== Polar metabolites of Synechococcus elongatus PCC 7942 cells extracted with methanol–chloroform and 0.4 M ammonium hydroxide ==

The freshwater model cyanobacterium Synechococcus elongatus PCC 7942 was grown to exponential phase, collected on filters and quenched in cold methanol before chloroform extraction. Ammonium hydroxide at 0.4 M replaced water for phase separation, a mild base that the study found necessary for good recovery of central metabolites from S. elongatus. The aqueous layer was profiled by reversed-phase LC-MS in negative ion mode.

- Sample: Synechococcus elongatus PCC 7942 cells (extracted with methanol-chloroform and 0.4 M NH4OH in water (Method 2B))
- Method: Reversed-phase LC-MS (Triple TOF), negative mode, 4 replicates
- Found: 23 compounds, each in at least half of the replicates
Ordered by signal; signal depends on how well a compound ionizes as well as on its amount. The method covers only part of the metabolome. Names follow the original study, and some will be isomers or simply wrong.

rank,molecule
1,Myristic acid
2,Citric acid
3,UDP-glucose
4,Trp-Glu
5,ATP
6,3-Phosphoglyceric acid
7,Glu-Leu
8,UMP
9,ADP
10,Aconitic acid
11,UDP-N-acetylgalactosamine
12,2-Aminooctanoic acid
13,"Ribulose 1,5-bisphosphate"
14,Glucose 6-phosphate
15,Sedoheptulose 7-phosphate
16,2-Isopropylmalic acid
17,Dodecanoic acid
18,UDP-N-acetylmuramoyl-L-alanine
19,Sucrose
20,Dihydrobiopterin
21,Pentadecanoic acid
22,ADP-glucose
23,Glutamic acid

Besides citrate and aconitate, the detected compounds include the Calvin–Benson cycle intermediates ribulose 1,5-bisphosphate, 3-phosphoglycerate and sedoheptulose 7-phosphate. Hexose phosphate and nucleotide sugar pools (glucose 6-phosphate, UDP-glucose, ADP-glucose) are also present. Intensities reflect ionization efficiency as well as abundance, so the order is only a rough guide to cellular levels.